# Proteins co-purifying with the GFP-tagged TAF2 disordered region in human cultured cells

TAF2 is a subunit of TFIID, the general transcription factor that recognises RNA polymerase II promoters. It carries a conserved intrinsically disordered region (IDR) that drives its condensation in nuclear speckles. Here the TAF2 IDR was fused to GFP and expressed in human cells. Anti-GFP pull-downs were compared with control pull-downs to find proteins that associate with the IDR.

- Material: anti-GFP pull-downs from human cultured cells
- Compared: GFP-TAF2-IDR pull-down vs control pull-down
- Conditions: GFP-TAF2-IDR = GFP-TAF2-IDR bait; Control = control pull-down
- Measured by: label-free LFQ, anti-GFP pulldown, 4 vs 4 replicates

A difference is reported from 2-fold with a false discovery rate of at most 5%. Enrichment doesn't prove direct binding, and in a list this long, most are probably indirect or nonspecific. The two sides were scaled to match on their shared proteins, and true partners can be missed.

Of 2405 proteins compared, 196 were enriched.

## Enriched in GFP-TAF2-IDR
symbol,description,factor
TAF2,Transcription initiation factor TFIID subunit 2,190-fold
PNN,Pinin,20-fold
RBM8A,RNA-binding protein 8A,13-fold
NOP16,Nucleolar protein 16,12-fold
ZCCHC10,Zinc finger CCHC domain-containing protein 10,12-fold
CHD9,Chromodomain-helicase-DNA-binding protein 9,11-fold
RPS7,Small ribosomal subunit protein eS7,9.7-fold
RPL9,Large ribosomal subunit protein uL6,9.2-fold
RPS15,Small ribosomal subunit protein uS19,9-fold
RPLP1,Large ribosomal subunit protein P1,8.5-fold
RPL22,Large ribosomal subunit protein eL22,8.4-fold
SNRPA1,U2 small nuclear ribonucleoprotein A',8.4-fold
RNPS1,RNA-binding protein with serine-rich domain 1,8-fold
SRRM2,Serine/arginine repetitive matrix protein 2,7.8-fold
RPLP0,Large ribosomal subunit protein uL10,7.7-fold
RPL37A,Large ribosomal subunit protein eL43,7.4-fold
RPL18A,Large ribosomal subunit protein eL20,7.4-fold
EIF4A3,Eukaryotic initiation factor 4A-III,7.3-fold
RPL35A,Large ribosomal subunit protein eL33,7.3-fold
RPL35,Large ribosomal subunit protein uL29,7.3-fold
RPL26,Large ribosomal subunit protein uL24,7.3-fold
RPLP2,Large ribosomal subunit protein P2,7.3-fold
MAGOHB/MAGOH,Protein mago nashi homolog 2,7.2-fold
FAU,Ubiquitin-like FUBI-ribosomal protein eS30 fusion protein,7.2-fold
TRA2B,Transformer-2 protein homolog beta,7.2-fold
RPL19,Large ribosomal subunit protein eL19,7.1-fold
SRSF4,Serine/arginine-rich splicing factor 4,7.1-fold
RPL32,Large ribosomal subunit protein eL32,7-fold
SRSF6,Serine/arginine-rich splicing factor 6,6.9-fold
RPL23A,Large ribosomal subunit protein uL23,6.9-fold
RPL6,Large ribosomal subunit protein eL6,6.9-fold
RPS3A,Small ribosomal subunit protein eS1,6.8-fold
RPS14,Small ribosomal subunit protein uS11,6.8-fold
RPL36A,Large ribosomal subunit protein eL42,6.8-fold
RPL31,Large ribosomal subunit protein eL31,6.8-fold
RPL5,Large ribosomal subunit protein uL18,6.7-fold
RPL7,Large ribosomal subunit protein uL30,6.7-fold
RPL24,Large ribosomal subunit protein eL24,6.6-fold
UPF1,Regulator of nonsense transcripts 1,6.6-fold
RPL10A,Large ribosomal subunit protein uL1,6.6-fold
RPL14,Large ribosomal subunit protein eL14,6.5-fold
RPL17,Large ribosomal subunit protein uL22,6.5-fold
RPL28,Large ribosomal subunit protein eL28,6.5-fold
RPL36,Large ribosomal subunit protein eL36,6.5-fold
RPL18,Large ribosomal subunit protein eL18,6.5-fold
RPL10,Large ribosomal subunit protein uL16,6.5-fold
RPL8,Large ribosomal subunit protein uL2,6.4-fold
RPL7A,Large ribosomal subunit protein eL8,6.4-fold
RPL13A,Large ribosomal subunit protein uL13,6.3-fold
RPS8,Small ribosomal subunit protein eS8,6.3-fold
RPS26/RPS26P11,Small ribosomal subunit protein eS26,6.3-fold
RPS24,Small ribosomal subunit protein eS24,6.2-fold
RPL21,Large ribosomal subunit protein eL21,6.2-fold
RPL13,Large ribosomal subunit protein eL13,6.2-fold
RPL4,Large ribosomal subunit protein uL4,6-fold
RPS19,Small ribosomal subunit protein eS19,6-fold
RPS27A,Ubiquitin-ribosomal protein eS31 fusion protein,5.9-fold
RPS25,Small ribosomal subunit protein eS25,5.8-fold
TRA2A,Transformer-2 protein homolog alpha,5.8-fold
RPL27A,Large ribosomal subunit protein uL15,5.8-fold
RPS10,Small ribosomal subunit protein eS10,5.8-fold
RPF2,Ribosome production factor 2 homolog,5.7-fold
RPS9,Small ribosomal subunit protein uS4,5.7-fold
RPS16,Small ribosomal subunit protein uS9,5.7-fold
RPS17,Small ribosomal subunit protein eS17,5.7-fold
SRSF7,Serine/arginine-rich splicing factor 7,5.7-fold
RPL12,Large ribosomal subunit protein uL11,5.7-fold
RPL34,Large ribosomal subunit protein eL34,5.7-fold
RPS18,Small ribosomal subunit protein uS13,5.6-fold
RPL3,Large ribosomal subunit protein uL3,5.6-fold
THRAP3,Thyroid hormone receptor-associated protein 3,5.5-fold
RPS3,Small ribosomal subunit protein uS3,5.5-fold
RPL15,Large ribosomal subunit protein eL15,5.5-fold
RPL27,Large ribosomal subunit protein eL27,5.5-fold
RPS15A,Small ribosomal subunit protein uS8,5.4-fold
RPS23,Small ribosomal subunit protein uS12,5.3-fold
VIM,Vimentin,5.3-fold
RPS6,Small ribosomal subunit protein eS6,5.3-fold
RPSA/RPSA2,Small ribosomal subunit protein uS2,5.2-fold
RPS13,Small ribosomal subunit protein uS15,5.2-fold
RPL29,Large ribosomal subunit protein eL29,5-fold
H1-5,Histone H1.5,5-fold
H1-4/H1-3,Histone H1.4,5-fold
SRRM1,Serine/arginine repetitive matrix protein 1,4.7-fold
DDX27,Probable ATP-dependent RNA helicase DDX27,4.6-fold
H1-2,Histone H1.2,4.6-fold
WDR5,WD repeat-containing protein 5,4.5-fold
RPS5,Small ribosomal subunit protein uS7,4.5-fold
LARP4B,La-related protein 4B,4.5-fold
SRSF1,Serine/arginine-rich splicing factor 1,4.5-fold
PPAN,Suppressor of SWI4 1 homolog,4.5-fold
RRS1,Ribosome biogenesis regulatory protein homolog,4.5-fold
RBM14,RNA-binding protein 14,4.3-fold
RPS11,Small ribosomal subunit protein uS17,4.3-fold
H1-10,Histone H1.10,4.3-fold
BCLAF1,Bcl-2-associated transcription factor 1,4.3-fold
ACIN1,Apoptotic chromatin condensation inducer in the nucleus,4.3-fold
SRSF5,Serine/arginine-rich splicing factor 5,4.2-fold
RPS4X,"Small ribosomal subunit protein eS4, X isoform",4.2-fold
RSL1D1,Ribosomal L1 domain-containing protein 1,4.1-fold
ERH,Enhancer of rudimentary homolog,4.1-fold
SAP18,Histone deacetylase complex subunit SAP18,4.1-fold
PABPC1/PABPC3,Polyadenylate-binding protein 1,4-fold
RPS12,Small ribosomal subunit protein eS12,3.8-fold
RPS21,Small ribosomal subunit protein eS21,3.8-fold
FYTTD1,UAP56-interacting factor,3.8-fold
LYAR,Cell growth-regulating nucleolar protein,3.8-fold
GNL2,Nucleolar GTP-binding protein 2,3.7-fold
LARP4,La-related protein 4,3.7-fold
MMTAG2,Multiple myeloma tumor-associated protein 2,3.7-fold
GNL3,Guanine nucleotide-binding protein-like 3,3.5-fold
SRSF9,Serine/arginine-rich splicing factor 9,3.5-fold
BRIX1,Ribosome biogenesis protein BRX1 homolog,3.5-fold
RPS29,Small ribosomal subunit protein uS14,3.5-fold
TOP1,DNA topoisomerase 1,3.5-fold
USP7,Ubiquitin carboxyl-terminal hydrolase 7,3.5-fold
RPL23,Large ribosomal subunit protein uL14,3.5-fold
GTPBP4,GTP-binding protein 4,3.4-fold
EBNA1BP2,Probable rRNA-processing protein EBP2,3.4-fold
PABPC4,Polyadenylate-binding protein 4,3.4-fold
BOP1,Ribosome biogenesis protein BOP1,3.3-fold
FBXO11,F-box only protein 11,3.3-fold
HNRNPC/HNRNPCL1/HNRNPCL2,Heterogeneous nuclear ribonucleoproteins C1/C2,3.3-fold
SURF6,Surfeit locus protein 6,3.3-fold
RALY,RNA-binding protein Raly,3.3-fold
PABPN1,Polyadenylate-binding protein 2,3.2-fold
PRP4K,Serine/threonine-protein kinase PRP4 homolog,3.2-fold
RPS2,Small ribosomal subunit protein uS5,3.2-fold
RPL11,Large ribosomal subunit protein uL5,3.2-fold
SIAH1,E3 ubiquitin-protein ligase SIAH1,3.2-fold
NFKBIL1,NF-kappa-B inhibitor-like protein 1,3.1-fold
DDX50,ATP-dependent RNA helicase DDX50,3.1-fold
CHTOP,Chromatin target of PRMT1 protein,3.1-fold
PRPF3,U4/U6 small nuclear ribonucleoprotein Prp3,3-fold
HNRNPM,Heterogeneous nuclear ribonucleoprotein M,3-fold
RBM34,RNA-binding protein 34,3-fold
HNRNPDL,Heterogeneous nuclear ribonucleoprotein D-like,3-fold
H2BC13/H2BC14/H2BC15/…,Histone H2B type 1-L,3-fold
H2AC14/H2AC12/H2AJ/…,Histone H2A type 1-J,2.9-fold
DDX31,ATP-dependent DNA helicase DDX31,2.8-fold
RPS28,Small ribosomal subunit protein eS28,2.7-fold
PTBP3,Polypyrimidine tract-binding protein 3,2.6-fold
YBX3,Y-box-binding protein 3,2.6-fold
RBMX,"RNA-binding motif protein, X chromosome",2.6-fold
YBX1,Y-box-binding protein 1,2.6-fold
NIFK,MKI67 FHA domain-interacting nucleolar phosphoprotein,2.6-fold
RBM39,RNA-binding protein 39,2.6-fold
GPATCH4,G patch domain-containing protein 4,2.5-fold
FTSJ3,pre-rRNA 2'-O-ribose RNA methyltransferase FTSJ3,2.5-fold
NOP56,Nucleolar protein 56,2.5-fold
DDX21,Nucleolar RNA helicase 2,2.5-fold
TTF1,Transcription termination factor 1,2.5-fold
PLEC,Plectin,2.5-fold
NCBP2,Nuclear cap-binding protein subunit 2,2.5-fold
JMJD6,Bifunctional arginine demethylase and lysyl-hydroxylase JMJD6,2.5-fold
RACK1,Small ribosomal subunit protein RACK1,2.4-fold
PAK1IP1,p21-activated protein kinase-interacting protein 1,2.4-fold
DDX54,ATP-dependent RNA helicase DDX54,2.4-fold
SRSF10,Serine/arginine-rich splicing factor 10,2.4-fold
ARGLU1,Arginine and glutamate-rich protein 1,2.4-fold
STAU2,Double-stranded RNA-binding protein Staufen homolog 2,2.4-fold
SIN3B,Paired amphipathic helix protein Sin3b,2.4-fold
HNRNPA2B1,Heterogeneous nuclear ribonucleoproteins A2/B1,2.4-fold
BAG1,BAG family molecular chaperone regulator 1,2.4-fold
NOP53,Ribosome biogenesis protein NOP53,2.3-fold
HNRNPUL2,Heterogeneous nuclear ribonucleoprotein U-like protein 2,2.3-fold
DHX8,ATP-dependent RNA helicase DHX8,2.3-fold
NKRF,NF-kappa-B-repressing factor,2.3-fold
PDCD11,Protein RRP5 homolog,2.3-fold
ZC3H18,Zinc finger CCCH domain-containing protein 18,2.3-fold
RBM28,RNA-binding protein 28,2.3-fold
CTCF,Transcriptional repressor CTCF,2.3-fold
HNRNPAB,Heterogeneous nuclear ribonucleoprotein A/B,2.2-fold
RPS27L,Ribosomal protein eS27-like,2.2-fold
MYBBP1A,Myb-binding protein 1A,2.2-fold
HNRNPD,Heterogeneous nuclear ribonucleoprotein D0,2.2-fold
IGF2BP3,Insulin-like growth factor 2 mRNA-binding protein 3,2.2-fold
JPH1,Junctophilin-1,2.1-fold
XAB2,Pre-mRNA-splicing factor SYF1,2.1-fold
NCBP3,Nuclear cap-binding protein subunit 3,2.1-fold
HNRNPH3,Heterogeneous nuclear ribonucleoprotein H3,2.1-fold
HNRNPA0,Heterogeneous nuclear ribonucleoprotein A0,2.1-fold
RBMX2,"RNA-binding motif protein, X-linked 2",2.1-fold
PES1,Pescadillo homolog,2.1-fold
NKAP,NF-kappa-B-activating protein,2.1-fold
HNRNPR,Heterogeneous nuclear ribonucleoprotein R,2.1-fold
THOC5,THO complex subunit 5,2.1-fold
PRPF4,U4/U6 small nuclear ribonucleoprotein Prp4,2.1-fold
SRPK1,SRSF protein kinase 1,2.1-fold
HNRNPA1/HNRNPA1L3/HNRNPA1L2,Heterogeneous nuclear ribonucleoprotein A1,2.1-fold
DDX41,Probable ATP-dependent RNA helicase DDX41,2-fold
NOLC1,Nucleolar and coiled-body phosphoprotein 1,2-fold
POLDIP2,Polymerase delta-interacting protein 2,2-fold
MRPS5,Small ribosomal subunit protein uS5m,2-fold
NCBP1,Nuclear cap-binding protein subunit 1,2-fold

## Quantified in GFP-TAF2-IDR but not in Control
gene,protein,replicates detected
NKTR,NK-tumor recognition protein,4/4

Besides the bait, the enriched proteins include the speckle scaffold SRRM2 and several SR-domain and splicing proteins (TRA2B, SRSF4, PNN). Core and peripheral exon junction complex components (RBM8A, MAGOH, EIF4A3, RNPS1) are also enriched. Ribosomal proteins and histones are frequent nonspecific binders in GFP pull-downs, so their enrichment should be read with caution.